# Gallus gallus MEF2D Myocyte enhancer factor 2D

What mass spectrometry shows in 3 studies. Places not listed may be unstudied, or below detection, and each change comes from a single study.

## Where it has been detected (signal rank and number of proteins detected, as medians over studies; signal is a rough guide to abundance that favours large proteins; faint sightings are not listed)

bursa of Fabricius (Gallus gallus with Reticuloendotheliosis virus) — rank 2100 of 5600 (1 study)
DT40 cells — rank 2700 of 6100 (1 study)

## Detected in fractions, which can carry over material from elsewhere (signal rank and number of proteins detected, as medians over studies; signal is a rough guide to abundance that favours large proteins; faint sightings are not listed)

DT40 cells, chromatin — rank 910 of 4200 (1 study)